== Human HEK293T cells after one day of mild heat stress at 39 °C compared with 37 °C [1-321 of 1285] ==

Wild-type human HEK293T cells were grown for one day at 39 °C, a mild, sublethal heat stress, and compared with cells kept at 37 °C. Such chronic mild stress activates the heat shock transcription factor HSF1, which drives chaperone genes. Over longer periods it also makes the cells larger and increases their protein synthesis.

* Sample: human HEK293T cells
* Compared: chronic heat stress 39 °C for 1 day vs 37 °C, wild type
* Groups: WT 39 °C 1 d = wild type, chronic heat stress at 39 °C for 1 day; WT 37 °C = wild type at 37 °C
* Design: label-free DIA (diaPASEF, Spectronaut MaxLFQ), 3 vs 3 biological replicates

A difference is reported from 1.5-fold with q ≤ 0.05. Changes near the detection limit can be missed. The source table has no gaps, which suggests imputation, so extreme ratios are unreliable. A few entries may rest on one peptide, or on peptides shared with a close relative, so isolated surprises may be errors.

Of 7943 proteins compared, 700 were higher and 585 lower in “WT 39 °C 1 d” than in “WT 37 °C”.

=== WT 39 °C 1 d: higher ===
gene,protein,factor
S100P,Protein S100-P,14-fold
CCDC102A,Coiled-coil domain-containing protein 102A,11-fold
SELENOH,Selenoprotein H,7.5-fold
TSPYL2,Testis-specific Y-encoded-like protein 2,6.6-fold
SPA17,Sperm surface protein Sp17,6.6-fold
RBM18,Probable RNA-binding protein 18,5.3-fold
PTCD2,"Pentatricopeptide repeat-containing protein 2, mitochondrial",5-fold
DEPDC1,DEP domain-containing protein 1A,5-fold
SGO2,Shugoshin 2,4.8-fold
KIF20A,Kinesin-like protein KIF20A,4.6-fold
MCL1,Induced myeloid leukemia cell differentiation protein Mcl-1,4.5-fold
TROAP,Tastin,4.4-fold
HOXA5,Homeobox protein Hox-A5,4.4-fold
HOXC9,Homeobox protein Hox-C9,4.3-fold
FGFR1,Fibroblast growth factor receptor 1,4.2-fold
GPX1,Glutathione peroxidase 1,4.2-fold
MAF,Transcription factor Maf,4.1-fold
ATF6B,Cyclic AMP-dependent transcription factor ATF-6 beta,4-fold
CDKN1A,Cyclin-dependent kinase inhibitor 1,4-fold
TSPYL1,Testis-specific Y-encoded-like protein 1,3.9-fold
NGRN,Neugrin,3.8-fold
HSPB1,Heat shock protein beta-1,3.8-fold
SYF2,Pre-mRNA-splicing factor SYF2,3.7-fold
HSPA6,Heat shock 70 kDa protein 6,3.7-fold
PNMA1,Paraneoplastic antigen Ma1,3.6-fold
SIVA1,Apoptosis regulatory protein Siva,3.6-fold
CENPF,Centromere protein F,3.5-fold
CDCA7,Cell division cycle-associated protein 7,3.5-fold
Streptavidin,,3.5-fold
TPX2,Targeting protein for Xklp2,3.4-fold
JARID2,Protein Jumonji,3.4-fold
SLC25A33,Solute carrier family 25 member 33,3.4-fold
LRIF1,Ligand-dependent nuclear receptor-interacting factor 1,3.4-fold
RNF4,E3 ubiquitin-protein ligase RNF4,3.4-fold
S100PBP,S100P-binding protein,3.3-fold
PBXIP1,Pre-B-cell leukemia transcription factor-interacting protein 1,3.3-fold
PPM1D,Protein phosphatase 1D,3.3-fold
KDM6B,Lysine-specific demethylase 6B,3.3-fold
ARHGEF39,Rho guanine nucleotide exchange factor 39,3.2-fold
CKS2,Cyclin-dependent kinases regulatory subunit 2,3.2-fold
ING3,Inhibitor of growth protein 3,3.2-fold
INCENP,Inner centromere protein,3.1-fold
CDCA8,Borealin,3.1-fold
KLF13,Krueppel-like factor 13,3.1-fold
SESN3,Sestrin-3,3-fold
PRR11,Proline-rich protein 11,3-fold
HOXB6,Homeobox protein Hox-B6,3-fold
CDCA2,Cell division cycle-associated protein 2,2.9-fold
IL17RA,Interleukin-17 receptor A,2.9-fold
ENSEMBL:ENSBTAP00000032840,"taurus) similar to apolipoprotein B, partial",2.9-fold
ACTA2,"Actin, aortic smooth muscle",2.9-fold
AURKB,Aurora kinase B,2.9-fold
PABIR2,PABIR family member 2,2.9-fold
TFAP2A,Transcription factor AP-2-alpha,2.9-fold
H1-0,Histone H1.0,2.9-fold
HOXC8,Homeobox protein Hox-C8,2.9-fold
BUB1,Mitotic checkpoint serine/threonine-protein kinase BUB1,2.9-fold
ID3,DNA-binding protein inhibitor ID-3,2.9-fold
FEM1B,Protein fem-1 homolog B,2.9-fold
NR2F1,COUP transcription factor 1,2.8-fold
MAGED4,Melanoma-associated antigen D4,2.8-fold
DMAC1,Distal membrane-arm assembly complex protein 1,2.7-fold
NR2F2,COUP transcription factor 2,2.7-fold
PARP4,Protein mono-ADP-ribosyltransferase PARP4,2.7-fold
PIMREG,Protein PIMREG,2.7-fold
PABIR1,PPP2R1A-PPP2R2A-interacting phosphatase regulator 1,2.7-fold
EIF4A2,Eukaryotic initiation factor 4A-II,2.7-fold
PCLAF,PCNA-associated factor,2.7-fold
GPX4,Phospholipid hydroperoxide glutathione peroxidase GPX4,2.7-fold
CKAP2L,Cytoskeleton-associated protein 2-like,2.7-fold
CUEDC2,CUE domain-containing protein 2,2.7-fold
PDK2,"[Pyruvate dehydrogenase (acetyl-transferring)] kinase isozyme 2, mitochondrial",2.7-fold
BCOR,BCL-6 corepressor,2.6-fold
BIRC5,Baculoviral IAP repeat-containing protein 5,2.6-fold
ZBTB43,Zinc finger and BTB domain-containing protein 43,2.6-fold
RTN1,Reticulon-1,2.6-fold
TCTN3,Tectonic-3,2.6-fold
FOXC1,Forkhead box protein C1,2.6-fold
NCBP2AS2,Protein NCBP2AS2,2.6-fold
KDM5B,Lysine-specific demethylase 5B,2.6-fold
HOXA11,Homeobox protein Hox-A11,2.6-fold
CD46,Membrane cofactor protein,2.6-fold
SLC2A1,"Solute carrier family 2, facilitated glucose transporter member 1",2.5-fold
ZFHX3,Zinc finger homeobox protein 3,2.5-fold
GPSM2,G-protein-signaling modulator 2,2.5-fold
APOBEC3B,DNA dC->dU-editing enzyme APOBEC-3B,2.5-fold
KREMEN1,Kremen protein 1,2.5-fold
HSBP1,Heat shock factor-binding protein 1,2.5-fold
SALL1,Sal-like protein 1,2.5-fold
TMEM59,Transmembrane protein 59,2.5-fold
MAP1LC3B2/MAP1LC3B,Microtubule-associated protein 1 light chain 3 beta 2,2.5-fold
KLF12,Krueppel-like factor 12,2.5-fold
RNF150,RING finger protein 150,2.5-fold
STAG1,Cohesin subunit SA-1,2.5-fold
GATA6,Transcription factor GATA-6,2.4-fold
SUN2,SUN domain-containing protein 2,2.4-fold
FBH1,F-box DNA helicase 1,2.4-fold
SMARCA2,SWI/SNF-related matrix-associated actin-dependent regulator of chromatin subfamily A member 2,2.4-fold
AURKA,Aurora kinase A,2.4-fold
DLG5,Disks large homolog 5,2.4-fold
TRIM26,Tripartite motif-containing protein 26,2.4-fold
CCNB1,G2/mitotic-specific cyclin-B1,2.4-fold
ETNK1,Ethanolamine kinase 1,2.4-fold
ENDOG,"Endonuclease G, mitochondrial",2.4-fold
POLD4,DNA polymerase delta subunit 4,2.4-fold
GTF2B,Transcription initiation factor IIB,2.4-fold
UBXN8,UBX domain-containing protein 8,2.4-fold
CDCA3,Cell division cycle-associated protein 3,2.4-fold
KIF18B,Kinesin-like protein KIF18B,2.4-fold
SLC25A14,Brain mitochondrial carrier protein 1,2.3-fold
STOM,Stomatin,2.3-fold
ZFP1,Zinc finger protein 1 homolog,2.3-fold
HOXB9,Homeobox protein Hox-B9,2.3-fold
ATF2,Cyclic AMP-dependent transcription factor ATF-2,2.3-fold
ATN1,Atrophin-1,2.3-fold
TPRG1L,Tumor protein p63-regulated gene 1-like protein,2.3-fold
BRPF3,Bromodomain and PHD finger-containing protein 3,2.3-fold
TMBIM6,Bax inhibitor 1,2.3-fold
CHPF2,Chondroitin sulfate glucuronyltransferase,2.3-fold
LRP6,Low-density lipoprotein receptor-related protein 6,2.3-fold
HSPA1L,Heat shock 70 kDa protein 1-like,2.3-fold
RD3L,Protein RD3-like,2.3-fold
SNX17,Sorting nexin-17,2.3-fold
C1orf174,UPF0688 protein C1orf174,2.3-fold
NEU1,Sialidase-1,2.3-fold
NAIF1,Nuclear apoptosis-inducing factor 1,2.3-fold
KCT2,Keratinocyte-associated transmembrane protein 2,2.3-fold
MSL3,MSL complex subunit 3,2.3-fold
SLC25A29,Mitochondrial basic amino acids transporter,2.3-fold
UBN1,Ubinuclein-1,2.3-fold
LMNA,Prelamin-A/C,2.3-fold
TGFBR1,TGF-beta receptor type-1,2.3-fold
GLS,Glutaminase,2.3-fold
TREMBL:Q1RMK2,(Bos taurus) IGHM protein,2.3-fold
FLYWCH1,FLYWCH-type zinc finger-containing protein 1,2.3-fold
KDM5A,Lysine-specific demethylase 5A,2.3-fold
TMT1A,Thiol S-methyltransferase TMT1A,2.3-fold
ZBED1,E3 SUMO-protein ligase ZBED1,2.3-fold
RPUSD4,"Pseudouridylate synthase RPUSD4, mitochondrial",2.3-fold
SERPINH1,Serpin H1,2.3-fold
PRDM2,PR domain zinc finger protein 2,2.3-fold
MYEF2,Myelin expression factor 2,2.3-fold
FDFT1,Squalene synthase,2.3-fold
NUMA1,Nuclear mitotic apparatus protein 1,2.2-fold
ZNF397,Zinc finger protein 397,2.2-fold
ZBED5,Zinc finger BED domain-containing protein 5,2.2-fold
VGLL4,Transcription cofactor vestigial-like protein 4,2.2-fold
ZIC2,Zinc finger protein ZIC 2,2.2-fold
BCL2L11,Bcl-2-like protein 11,2.2-fold
PRAME,Melanoma antigen preferentially expressed in tumors,2.2-fold
COA5,Cytochrome c oxidase assembly factor 5,2.2-fold
KLF3,Krueppel-like factor 3,2.2-fold
CDC20,Cell division cycle protein 20 homolog,2.2-fold
TOP2A,DNA topoisomerase 2-alpha,2.2-fold
SGO1,Shugoshin 1,2.2-fold
MACROH2A2,Core histone macro-H2A.2,2.2-fold
GLS,"Glutaminase kidney isoform, mitochondrial",2.2-fold
TNRC18,Trinucleotide repeat-containing gene 18 protein,2.2-fold
CKAP2,Cytoskeleton-associated protein 2,2.2-fold
GPR50,Melatonin-related receptor,2.2-fold
KANSL2,KAT8 regulatory NSL complex subunit 2,2.2-fold

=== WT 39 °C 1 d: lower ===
gene,protein name,factor
TDO2,"Tryptophan 2,3-dioxygenase",50-fold
YDJC,Carbohydrate deacetylase,25-fold
NUDT6,Nucleoside diphosphate-linked moiety X motif 6,24-fold
HOGA1,"4-hydroxy-2-oxoglutarate aldolase, mitochondrial",11-fold
GPATCH3,G patch domain-containing protein 3,8-fold
AP1G2,AP-1 complex subunit gamma-like 2,7.3-fold
CELSR2,Cadherin EGF LAG seven-pass G-type receptor 2,6.8-fold
ZNF595/ZNF519,Zinc finger protein 595,6.1-fold
SCIN,Scinderin,5.7-fold
GFOD2,Glucose-fructose oxidoreductase domain-containing protein 2,5.3-fold
DPYS,Dihydropyrimidinase,5.1-fold
NAGPA,N-acetylglucosamine-1-phosphodiester alpha-N-acetylglucosaminidase,5-fold
CRYM,Ketimine reductase mu-crystallin,4.6-fold
RADIL,Ras-associating and dilute domain-containing protein,4.5-fold
NT5C1A,Cytosolic 5'-nucleotidase 1A,4.4-fold
ZFYVE26,Zinc finger FYVE domain-containing protein 26,4.2-fold
ARID4A,AT-rich interactive domain-containing protein 4A,4-fold
ZNF511,Zinc finger protein 511,4-fold
NADK,NAD kinase,3.8-fold
ZNF672,Zinc finger protein 672,3.7-fold
DOC2A,Double C2-like domain-containing protein alpha,3.7-fold
SLC27A1,Long-chain fatty acid transport protein 1,3.7-fold
RPS6KB2,Ribosomal protein S6 kinase beta-2,3.7-fold
MARCKSL1,MARCKS-related protein,3.6-fold
CHDH,"Choline dehydrogenase, mitochondrial",3.6-fold
MFSD3,Major facilitator superfamily domain-containing protein 3,3.6-fold
HSD11B2,11-beta-hydroxysteroid dehydrogenase type 2,3.5-fold
CDH1,Cadherin-1,3.5-fold
CDK18,Cyclin-dependent kinase 18,3.5-fold
SNCB,Beta-synuclein,3.5-fold
ACP3,Prostatic acid phosphatase,3.4-fold
RLIG1,RNA ligase 1,3.3-fold
ALPL,"Alkaline phosphatase, tissue-nonspecific isozyme",3.2-fold
TRPM4,Transient receptor potential cation channel subfamily M member 4,3.2-fold
TMEM87B,Transmembrane protein 87B,3.2-fold
FKBP10,Peptidyl-prolyl cis-trans isomerase FKBP10,3.2-fold
PPP1R1A,Protein phosphatase 1 regulatory subunit 1A,3.2-fold
UBE2L6,Ubiquitin/ISG15-conjugating enzyme E2 L6,3.1-fold
DHFR,Dihydrofolate reductase,3.1-fold
MBTPS2,Membrane-bound transcription factor site-2 protease,3.1-fold
HOMER2,Homer protein homolog 2,3.1-fold
PPM1J,Protein phosphatase 1J,3-fold
MTSS2,Protein MTSS 2,3-fold
RRAS,Ras-related protein R-Ras,3-fold
OGDHL,"2-oxoglutarate dehydrogenase-like, mitochondrial",2.9-fold
PROCR,Endothelial protein C receptor,2.9-fold
LIG1,DNA ligase 1,2.9-fold
CDO1,Cysteine dioxygenase type 1,2.9-fold
ADAT1,tRNA-specific adenosine deaminase 1,2.9-fold
MRC2,C-type mannose receptor 2,2.8-fold
AS3MT,Arsenite methyltransferase,2.8-fold
PLLP,Plasmolipin,2.8-fold
SSH3,Protein phosphatase Slingshot homolog 3,2.8-fold
ALDH1A1,Aldehyde dehydrogenase 1A1,2.8-fold
TRAPPC6A,Trafficking protein particle complex subunit 6A,2.8-fold
GALNT16,Polypeptide N-acetylgalactosaminyltransferase 16,2.7-fold
SULT1A3/SULT1A4,Sulfotransferase 1A3,2.7-fold
SLC43A1,Large neutral amino acids transporter small subunit 3,2.7-fold
METTL26,Methyltransferase-like 26,2.7-fold
ZCCHC24,Zinc finger CCHC domain-containing protein 24,2.7-fold
ACADVL,"Very long-chain specific acyl-CoA dehydrogenase, mitochondrial",2.7-fold
AMDHD2,N-acetylglucosamine-6-phosphate deacetylase,2.7-fold
GRAMD4,GRAM domain-containing protein 4,2.6-fold
GPM6A,Neuronal membrane glycoprotein M6-a,2.6-fold
GLUL,Glutamine synthetase,2.6-fold
C16orf86,Uncharacterized protein C16orf86,2.6-fold
MICAL1,[F-actin]-monooxygenase MICAL1,2.6-fold
TMEM179B,Transmembrane protein 179B,2.6-fold
RFWD3,E3 ubiquitin-protein ligase RFWD3,2.6-fold
MAPK12,Mitogen-activated protein kinase 12,2.6-fold
RNF10,E3 ubiquitin-protein ligase RNF10,2.5-fold
SOWAHA,Ankyrin repeat domain-containing protein SOWAHA,2.5-fold
SNTA1,Alpha-1-syntrophin,2.5-fold
CRABP2,Cellular retinoic acid-binding protein 2,2.5-fold
CSPG4,Chondroitin sulfate proteoglycan 4,2.5-fold
GSTM5,Glutathione S-transferase Mu 5,2.5-fold
LAMA1,Laminin subunit alpha-1,2.4-fold
EPHA2,Ephrin type-A receptor 2,2.4-fold
HPCAL4,Hippocalcin-like protein 4,2.4-fold
ASNS,Asparagine synthetase [glutamine-hydrolyzing],2.4-fold
FCSK,L-fucose kinase,2.4-fold
RIPK2,Receptor-interacting serine/threonine-protein kinase 2,2.4-fold
EML3,Echinoderm microtubule-associated protein-like 3,2.4-fold
IFT122,Intraflagellar transport protein 122 homolog,2.4-fold
TBC1D8B,TBC1 domain family member 8B,2.4-fold
SNCG,Gamma-synuclein,2.4-fold
FBXO2,F-box only protein 2,2.4-fold
SLC7A11,Cystine/glutamate transporter,2.4-fold
PLEKHM2,Pleckstrin homology domain-containing family M member 2,2.4-fold
EXOG,"Nuclease EXOG, mitochondrial",2.4-fold
DECR2,"Peroxisomal 2,4-dienoyl-CoA reductase [(3E)-enoyl-CoA-producing]",2.3-fold
ANKRD16,Ankyrin repeat domain-containing protein 16,2.3-fold
DMXL2,DmX-like protein 2,2.3-fold
GCHFR,GTP cyclohydrolase 1 feedback regulatory protein,2.3-fold
FCGRT,IgG receptor FcRn large subunit p51,2.3-fold
ATF3,Cyclic AMP-dependent transcription factor ATF-3,2.3-fold
PKMYT1,Membrane-associated tyrosine- and threonine-specific cdc2-inhibitory kinase,2.3-fold
DMAC2,Distal membrane-arm assembly complex protein 2,2.3-fold
RHOT2,Mitochondrial Rho GTPase 2,2.3-fold
PIGQ,Phosphatidylinositol N-acetylglucosaminyltransferase subunit Q,2.3-fold
ABCB6,ATP-binding cassette sub-family B member 6,2.3-fold
PTRH1,Peptidyl-tRNA hydrolase,2.3-fold
VSNL1,Visinin-like protein 1,2.3-fold
PRMT3,Protein arginine N-methyltransferase 3,2.3-fold
ACTN4,Alpha-actinin-4,2.3-fold
DDX19B,ATP-dependent RNA helicase DDX19B,2.3-fold
MAN1B1,"Endoplasmic reticulum mannosyl-oligosaccharide 1,2-alpha-mannosidase",2.3-fold
RECQL4,ATP-dependent DNA helicase Q4,2.2-fold
PDCD2L,Programmed cell death protein 2-like,2.2-fold
NBEAL1,Neurobeachin-like protein 1,2.2-fold
NRBP2,Nuclear receptor-binding protein 2,2.2-fold
NMRAL1,NmrA-like family domain-containing protein 1,2.2-fold
TDRD3,Tudor domain-containing protein 3,2.2-fold
DNA2,DNA replication ATP-dependent helicase/nuclease DNA2,2.2-fold
PPP1R14B,Protein phosphatase 1 regulatory subunit 14B,2.2-fold
BLTP3B,Bridge-like lipid transfer protein family member 3B,2.2-fold
IFT88,Intraflagellar transport protein 88 homolog,2.2-fold
FBXL4,F-box/LRR-repeat protein 4,2.2-fold
HOMER3,Homer protein homolog 3,2.2-fold
TMEM35A,Novel acetylcholine receptor chaperone,2.2-fold
CAMK4,Calcium/calmodulin-dependent protein kinase type IV,2.2-fold
NFKBIL1,NF-kappa-B inhibitor-like protein 1,2.2-fold
PALD1,Paladin,2.2-fold
NAPRT,Nicotinate phosphoribosyltransferase,2.2-fold
LGMN,Legumain,2.1-fold
NEFM,Neurofilament medium polypeptide,2.1-fold
SULT1A1,Sulfotransferase 1A1,2.1-fold
AMOT,Angiomotin,2.1-fold
TSEN2,tRNA-splicing endonuclease subunit Sen2,2.1-fold
CORO2A,Coronin-2A,2.1-fold
KLRG2,Killer cell lectin-like receptor subfamily G member 2,2.1-fold
UBXN6,UBX domain-containing protein 6,2.1-fold
GNG2,Guanine nucleotide-binding protein G(I)/G(S)/G(O) subunit gamma-2,2.1-fold
NT5C,"5'(3')-deoxyribonucleotidase, cytosolic type",2.1-fold
DOCK6,Dedicator of cytokinesis protein 6,2.1-fold
SLC25A35,Solute carrier family 25 member 35,2.1-fold
SLC4A7,Sodium bicarbonate cotransporter 3,2.1-fold
PDLIM7,PDZ and LIM domain protein 7,2.1-fold
GLB1L2,Beta-galactosidase-1-like protein 2,2.1-fold
PODXL2,Podocalyxin-like protein 2,2.1-fold
FASN,Fatty acid synthase,2.1-fold
CCDC92,Coiled-coil domain-containing protein 92,2.1-fold
LPCAT3,Lysophospholipid acyltransferase 5,2.1-fold
OGFOD2,2-oxoglutarate and iron-dependent oxygenase domain-containing protein 2,2.1-fold
TRIM65,E3 ubiquitin-protein ligase TRIM65,2.1-fold
NEFL,Neurofilament light polypeptide,2.1-fold
AKR1A1,Aldo-keto reductase family 1 member A1,2.1-fold
ENSEMBL:ENSBTAP00000024462,taurus) 47 kDa protein,2.1-fold
PODXL,Podocalyxin,2.1-fold
AHNAK2,Protein AHNAK2,2.1-fold
RNF126,E3 ubiquitin-protein ligase RNF126,2.1-fold
LDLRAP1,Low density lipoprotein receptor adapter protein 1,2.1-fold
PLA2G4A,Cytosolic phospholipase A2,2.1-fold
PRORP,Mitochondrial ribonuclease P catalytic subunit,2.1-fold
ZNG1B,Zinc-regulated GTPase metalloprotein activator 1B,2-fold
FAM210B,"Protein FAM210B, mitochondrial",2-fold
KNTC1,Kinetochore-associated protein 1,2-fold
DCLK1,Serine/threonine-protein kinase DCLK1,2-fold
CAPN5,Calpain-5,2-fold
NBEAL2,Neurobeachin-like protein 2,2-fold

The heat-inducible chaperones HSPA6 and HSPB1 rise, together with the cell-cycle inhibitor CDKN1A (p21) and several mitotic proteins such as KIF20A, CENPF, SGO2 and TROAP. Some of the largest changes involve low-abundance proteins and may rest on single peptides.